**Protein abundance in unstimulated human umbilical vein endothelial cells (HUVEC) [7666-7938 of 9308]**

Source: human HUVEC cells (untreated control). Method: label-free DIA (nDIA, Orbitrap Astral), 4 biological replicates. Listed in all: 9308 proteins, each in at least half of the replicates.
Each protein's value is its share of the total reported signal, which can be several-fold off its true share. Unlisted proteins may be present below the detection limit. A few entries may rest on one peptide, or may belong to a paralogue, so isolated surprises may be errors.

| gene | protein id | abundance (ppm) | seen in |
| --- | --- | --- | --- |
| KDM4A | O75164 | 4.9 | 4/4 |
| KLHL21 | Q9UJP4 | 4.9 | 4/4 |
| PIGW | Q7Z7B1 | 4.9 | 4/4 |
| PRR14L | Q5THK1 | 4.9 | 4/4 |
| SLC25A25 | Q6KCM7 | 4.9 | 4/4 |
| KALRN | O60229 | 4.9 | 4/4 |
| APCDD1L | Q8NCL9 | 4.9 | 4/4 |
| RPP21 | Q9H633 | 4.9 | 4/4 |
| C2CD2 | Q9Y426 | 4.9 | 4/4 |
| RFTN2 | Q52LD8 | 4.9 | 4/4 |
| MEX3C | Q5U5Q3 | 4.9 | 4/4 |
| DENND5A | Q6IQ26 | 4.9 | 4/4 |
| FURIN | P09958 | 4.9 | 4/4 |
| FBP1 | P09467 | 4.9 | 4/4 |
| CBX6 | O95503 | 4.9 | 4/4 |
| ROBO3 | Q96MS0 | 4.9 | 4/4 |
| ZBTB38 | Q8NAP3 | 4.9 | 4/4 |
| EMILIN1 | Q9Y6C2 | 4.9 | 4/4 |
| ETFRF1 | Q6IPR1 | 4.9 | 4/4 |
| ATG4C | Q96DT6 | 4.9 | 4/4 |
| DCLK1 | O15075 | 4.9 | 4/4 |
| NPAS3 | Q8IXF0 | 4.9 | 4/4 |
| CLEC11A | Q9Y240 | 4.9 | 4/4 |
| PDCD7 | Q8N8D1 | 4.9 | 4/4 |
| FKBP1B | P68106 | 4.9 | 4/4 |
| SNX13 | Q9Y5W8 | 4.9 | 4/4 |
| POLK | Q9UBT6 | 4.9 | 4/4 |
| KMT2C | Q8NEZ4 | 4.9 | 4/4 |
| GAREM1 | Q9H706 | 4.9 | 4/4 |
| CYB5D2 | Q8WUJ1 | 4.9 | 4/4 |
| SAP30 | O75446 | 4.9 | 4/4 |
| ZSCAN4 | Q8NAM6 | 4.9 | 4/4 |
| UBE2F | Q969M7 | 4.9 | 4/4 |
| ATP5IF1 | Q9UII2 | 4.8 | 4/4 |
| PREX2 | Q70Z35 | 4.8 | 4/4 |
| CHD9 | Q3L8U1 | 4.8 | 4/4 |
| MAPDA | Q6DHV7 | 4.8 | 4/4 |
| B9D2 | Q9BPU9 | 4.8 | 4/4 |
| ATRIP | Q8WXE1 | 4.8 | 4/4 |
| POT1 | Q9NUX5 | 4.8 | 4/4 |
| BACH1 | O14867 | 4.8 | 4/4 |
| GALNT11 | Q8NCW6 | 4.8 | 4/4 |
| TXNL4B | Q9NX01 | 4.8 | 4/4 |
| KLHDC3 | Q9BQ90 | 4.8 | 4/4 |
| RC3H2 | Q9HBD1 | 4.8 | 4/4 |
| FBXW8 | Q8N3Y1 | 4.8 | 4/4 |
| ACVR1 | Q04771 | 4.8 | 4/4 |
| NOX4 | Q9NPH5 | 4.8 | 4/4 |
| LAMA3 | Q16787 | 4.8 | 4/4 |
| ARG2 | P78540 | 4.8 | 4/4 |
| ASTE1 | Q2TB18 | 4.8 | 4/4 |
| MBP | P02686 | 4.8 | 4/4 |
| ADCY4 | Q8NFM4 | 4.8 | 4/4 |
| THEMIS2 | Q5TEJ8 | 4.8 | 4/4 |
| IQCB1 | Q15051 | 4.8 | 4/4 |
| GAB2 | Q9UQC2 | 4.8 | 4/4 |
| TASP1 | Q9H6P5 | 4.8 | 4/4 |
| RNF166 | Q96A37 | 4.8 | 4/4 |
| RAD54L2 | Q9Y4B4 | 4.8 | 4/4 |
| BTBD9 | Q96Q07 | 4.8 | 4/4 |
| KBTBD6 | Q86V97 | 4.8 | 4/4 |
| IL1RL1 | Q01638 | 4.8 | 4/4 |
| LCAT | P04180 | 4.8 | 4/4 |
| ACP6 | Q9NPH0 | 4.8 | 4/4 |
| TRIM41 | Q8WV44 | 4.8 | 4/4 |
| POC5 | Q8NA72 | 4.8 | 4/4 |
| TCTN3 | Q6NUS6 | 4.8 | 4/4 |
| TCF4 | P15884 | 4.8 | 4/4 |
| CCBE1 | Q6UXH8 | 4.8 | 4/4 |
| RCBTB1 | Q8NDN9 | 4.8 | 4/4 |
| TPRN | Q4KMQ1 | 4.8 | 4/4 |
| LRRC8E | Q6NSJ5 | 4.8 | 4/4 |
| FILIP1 | Q7Z7B0 | 4.8 | 4/4 |
| ARHGAP27 | Q6ZUM4 | 4.8 | 4/4 |
| NXT2 | Q9NPJ8 | 4.7 | 4/4 |
| RHOJ | Q9H4E5 | 4.7 | 4/4 |
| PLVAP | Q9BX97 | 4.7 | 4/4 |
| CHCHD5 | Q9BSY4 | 4.7 | 4/4 |
| PTS | Q03393 | 4.7 | 4/4 |
| APH1B | Q8WW43 | 4.7 | 4/4 |
| PEX7 | O00628 | 4.7 | 4/4 |
| CEP57 | Q86XR8 | 4.7 | 4/4 |
| TRAF3 | Q13114 | 4.7 | 4/4 |
| PRELID1 | Q9Y255 | 4.7 | 4/4 |
| GIMAP5 | Q96F15 | 4.7 | 4/4 |
| PLAAT3 | P53816 | 4.7 | 4/4 |
| DNAJB5 | O75953 | 4.7 | 4/4 |
| LRP12 | Q9Y561 | 4.7 | 4/4 |
| CHIC2 | Q9UKJ5 | 4.7 | 4/4 |
| ST3GAL4 | Q11206 | 4.7 | 4/4 |
| NNAT | Q16517 | 4.7 | 4/4 |
| STX2 | P32856 | 4.7 | 4/4 |
| CSRP3 | P50461 | 4.7 | 4/4 |
| TXNDC11 | Q6PKC3 | 4.7 | 4/4 |
| CHSY3 | Q70JA7 | 4.7 | 4/4 |
| TAF5L | O75529 | 4.7 | 4/4 |
| ZNF136 | P52737 | 4.7 | 4/4 |
| CALHM2 | Q9HA72 | 4.7 | 4/4 |
| PPP1R35 | Q8TAP8 | 4.7 | 4/4 |
| PDK2 | Q15119 | 4.7 | 4/4 |
| SP110 | Q9HB58 | 4.7 | 4/4 |
| DFFB | O76075 | 4.7 | 4/4 |
| TBC1D8 | O95759 | 4.7 | 4/4 |
| ZBTB2 | Q8N680 | 4.6 | 4/4 |
| CEP78 | Q5JTW2 | 4.6 | 4/4 |
| CYTH3 | O43739 | 4.6 | 4/4 |
| NBDY | A0A0U1RRE5 | 4.6 | 4/4 |
| SAMD8 | Q96LT4 | 4.6 | 4/4 |
| RASSF3 | Q86WH2 | 4.6 | 4/4 |
| ZNF611 | Q8N823 | 4.6 | 4/4 |
| DNAAF2 | Q9NVR5 | 4.6 | 4/4 |
| COX7A1 | P24310 | 4.6 | 4/4 |
| TUSC2 | O75896 | 4.6 | 4/4 |
| FLT4 | P35916 | 4.6 | 4/4 |
| MLLT6 | P55198 | 4.6 | 4/4 |
| PLEKHG4 | Q58EX7 | 4.6 | 4/4 |
| STYX | Q8WUJ0 | 4.6 | 4/4 |
| SHANK1 | Q9Y566 | 4.6 | 4/4 |
| BORCS8 | Q96FH0 | 4.6 | 4/4 |
| MMP11 | P24347 | 4.6 | 4/4 |
| OGN | P20774 | 4.6 | 4/4 |
| TBC1D7 | Q9P0N9 | 4.6 | 4/4 |
| ST3GAL2 | Q16842 | 4.6 | 4/4 |
| TNFAIP8L3 | Q5GJ75 | 4.6 | 4/4 |
| CAMK2B | Q13554 | 4.6 | 3/4 |
| PRUNE2 | Q8WUY3 | 4.6 | 4/4 |
| LMOD1 | P29536 | 4.6 | 4/4 |
| PIAS3 | Q9Y6X2 | 4.6 | 4/4 |
| TLL1 | O43897 | 4.6 | 4/4 |
| SPATA18 | Q8TC71 | 4.6 | 4/4 |
| LRRC28 | Q86X40 | 4.6 | 4/4 |
| RPS6KC1 | Q96S38 | 4.6 | 4/4 |
| SMIM13 | P0DJ93 | 4.6 | 4/4 |
| SCAND1 | P57086 | 4.6 | 4/4 |
| SLC41A1 | Q8IVJ1 | 4.6 | 4/4 |
| SLC35B1 | P78383 | 4.6 | 4/4 |
| PGAP2 | Q9UHJ9 | 4.6 | 4/4 |
| C1RL | Q9NZP8 | 4.6 | 3/4 |
| MIGA1 | Q8NAN2 | 4.5 | 4/4 |
| KLHL36 | Q8N4N3 | 4.5 | 4/4 |
| CHST11 | Q9NPF2 | 4.5 | 4/4 |
| RAB41 | Q5JT25 | 4.5 | 4/4 |
| MSL3 | Q8N5Y2 | 4.5 | 4/4 |
| TLE4 | Q04727 | 4.5 | 4/4 |
| PLCL2 | Q9UPR0 | 4.5 | 4/4 |
| AFMID | Q63HM1 | 4.5 | 4/4 |
| IQCJ-SCHIP1 | B3KU38 | 4.5 | 4/4 |
| HACD4 | Q5VWC8 | 4.5 | 4/4 |
| FAM219A | Q8IW50 | 4.5 | 4/4 |
| UQCC3 | Q6UW78 | 4.5 | 4/4 |
| AFAP1L1 | Q8TED9 | 4.5 | 4/4 |
| WEE1 | P30291 | 4.5 | 3/4 |
| PALD1 | Q9ULE6 | 4.5 | 4/4 |
| UBL3 | O95164 | 4.5 | 4/4 |
| ZNF845 | Q96IR2 | 4.5 | 4/4 |
| ARID5B | Q14865 | 4.5 | 4/4 |
| RILPL2 | Q969X0 | 4.5 | 4/4 |
| IFT22 | Q9H7X7 | 4.5 | 4/4 |
| NEK6 | Q9HC98 | 4.5 | 4/4 |
| FBXO11 | Q86XK2 | 4.5 | 4/4 |
| STOML1 | Q9UBI4 | 4.5 | 4/4 |
| MFSD11 | O43934 | 4.5 | 4/4 |
| ZNF330 | Q9Y3S2 | 4.5 | 4/4 |
| UPF3A | Q9H1J1 | 4.5 | 4/4 |
| DUSP14 | O95147 | 4.5 | 4/4 |
| ARSJ | Q5FYB0 | 4.4 | 4/4 |
| RNF41 | Q9H4P4 | 4.4 | 4/4 |
| NSUN6 | Q8TEA1 | 4.4 | 4/4 |
| SETD1B | Q9UPS6 | 4.4 | 4/4 |
| PPP4R4 | Q6NUP7 | 4.4 | 4/4 |
| KLF16 | Q9BXK1 | 4.4 | 4/4 |
| TGFBR1 | P36897 | 4.4 | 4/4 |
| GTF2IRD1 | Q9UHL9 | 4.4 | 4/4 |
| SUCO | Q9UBS9 | 4.4 | 4/4 |
| KCTD18 | Q6PI47 | 4.4 | 4/4 |
| ZKSCAN1 | P17029 | 4.4 | 4/4 |
| TCIM | Q9NR00 | 4.4 | 4/4 |
| CGREF1 | Q99674 | 4.4 | 4/4 |
| QPCT | Q16769 | 4.4 | 4/4 |
| JMJD7 | P0C870 | 4.4 | 4/4 |
| FGGY | Q96C11 | 4.4 | 4/4 |
| IFT52 | Q9Y366 | 4.4 | 4/4 |
| CHPF | Q8IZ52 | 4.4 | 3/4 |
| NPAT | Q14207 | 4.4 | 4/4 |
| UBXN2B | Q14CS0 | 4.4 | 3/4 |
| FLT1 | P17948 | 4.4 | 4/4 |
| ACSL5 | Q9ULC5 | 4.4 | 4/4 |
| DROSHA | Q9NRR4 | 4.4 | 4/4 |
| KANSL3 | Q9P2N6 | 4.4 | 4/4 |
| CPEB2 | Q7Z5Q1 | 4.4 | 4/4 |
| DNAJC30 | Q96LL9 | 4.4 | 4/4 |
| RNPC3 | Q96LT9 | 4.4 | 4/4 |
| FKBPL | Q9UIM3 | 4.4 | 4/4 |
| MAPK11 | Q15759 | 4.4 | 4/4 |
| CENPI | Q92674 | 4.4 | 4/4 |
| SCAI | Q8N9R8 | 4.4 | 4/4 |
| DEPDC5 | O75140 | 4.4 | 4/4 |
| ZBTB21 | Q9ULJ3 | 4.3 | 4/4 |
| RHBDD1 | Q8TEB9 | 4.3 | 4/4 |
| CEBPD | P49716 | 4.3 | 3/4 |
| MARVELD2 | Q8N4S9 | 4.3 | 4/4 |
| GAS2L3 | Q86XJ1 | 4.3 | 4/4 |
| CRACD | Q6ZU35 | 4.3 | 4/4 |
| DYNC2I2 | Q96EX3 | 4.3 | 4/4 |
| MRPL32 | Q9BYC8 | 4.3 | 4/4 |
| SHB | Q15464 | 4.3 | 4/4 |
| RNF187 | Q5TA31 | 4.3 | 2/4 |
| ZBTB11 | O95625 | 4.3 | 4/4 |
| ENTR1 | Q96C92 | 4.3 | 4/4 |
| PCTP | Q9UKL6 | 4.3 | 4/4 |
| KLF10 | Q13118 | 4.3 | 4/4 |
| GPR137B | O60478 | 4.3 | 4/4 |
| DPP4 | P27487 | 4.3 | 4/4 |
| THEM4 | Q5T1C6 | 4.3 | 4/4 |
| FBXW2 | Q9UKT8 | 4.3 | 4/4 |
| ZCCHC2 | Q9C0B9 | 4.3 | 3/4 |
| GRK5 | P34947 | 4.3 | 4/4 |
| DCAF8L2 | P0C7V8 | 4.3 | 4/4 |
| KLHL18 | O94889 | 4.3 | 4/4 |
| ABRAXAS1 | Q6UWZ7 | 4.3 | 4/4 |
| HFE | Q30201 | 4.3 | 4/4 |
| SLC18B1 | Q6NT16 | 4.3 | 4/4 |
| ARL4C | P56559 | 4.3 | 4/4 |
| RPUSD3 | Q6P087 | 4.3 | 4/4 |
| RCAN1 | P53805 | 4.3 | 4/4 |
| MIER2 | Q8N344 | 4.3 | 4/4 |
| SLC37A3 | Q8NCC5 | 4.3 | 4/4 |
| TMTC2 | Q8N394 | 4.3 | 4/4 |
| TIMELESS | Q9UNS1 | 4.3 | 4/4 |
| CACNB3 | P54284 | 4.3 | 4/4 |
| MEX3A | A1L020 | 4.3 | 4/4 |
| FZR1 | Q9UM11 | 4.3 | 4/4 |
| KANSL1 | Q7Z3B3 | 4.3 | 4/4 |
| PEX26 | Q7Z412 | 4.3 | 4/4 |
| BTBD1 | Q9H0C5 | 4.2 | 4/4 |
| LRP6 | O75581 | 4.2 | 4/4 |
| DEAF1 | O75398 | 4.2 | 4/4 |
| RHOBTB3 | O94955 | 4.2 | 4/4 |
| LRIG1 | Q96JA1 | 4.2 | 4/4 |
| ARMC5 | Q96C12 | 4.2 | 4/4 |
| STRIP2 | Q9ULQ0 | 4.2 | 4/4 |
| ENTPD6 | O75354 | 4.2 | 4/4 |
| TEPSIN | Q96N21 | 4.2 | 4/4 |
| TUFT1 | Q9NNX1 | 4.2 | 4/4 |
| PER1 | O15534 | 4.2 | 4/4 |
| AMBRA1 | Q9C0C7 | 4.2 | 4/4 |
| TADA3 | O75528 | 4.2 | 4/4 |
| SLC26A11 | Q86WA9 | 4.2 | 4/4 |
| TADA2B | Q86TJ2 | 4.2 | 4/4 |
| R3HCC1L | Q7Z5L2 | 4.2 | 4/4 |
| PRKRIP1 | Q9H875 | 4.2 | 4/4 |
| ANKH | Q9HCJ1 | 4.2 | 4/4 |
| DCDC1 | M0R2J8 | 4.2 | 4/4 |
| GMFG | O60234 | 4.2 | 4/4 |
| CACHD1 | Q5VU97 | 4.2 | 4/4 |
| MTURN | Q8N3F0 | 4.2 | 4/4 |
| CNTN1 | Q12860 | 4.2 | 4/4 |
| PLEKHB2 | Q96CS7 | 4.2 | 4/4 |
| PHF20 | Q9BVI0 | 4.2 | 4/4 |
| ABHD17A | Q96GS6 | 4.2 | 4/4 |
| CEP120 | Q8N960 | 4.2 | 4/4 |
| GFAP | P14136 | 4.2 | 4/4 |
| ASB8 | Q9H765 | 4.2 | 4/4 |
| RAD17 | O75943 | 4.2 | 4/4 |
| TMEM47 | Q9BQJ4 | 4.2 | 4/4 |
| SLC11A2 | P49281 | 4.2 | 4/4 |
| ALKBH6 | Q3KRA9 | 4.2 | 4/4 |
| ZBTB8OS | Q8IWT0 | 4.2 | 4/4 |
| EIF2AK3 | Q9NZJ5 | 4.2 | 4/4 |
| NUSAP1 | Q9BXS6 | 4.2 | 4/4 |
| SPRTN | Q9H040 | 4.2 | 4/4 |
| CINP | Q9BW66 | 4.2 | 4/4 |
| KDM8 | Q8N371 | 4.2 | 4/4 |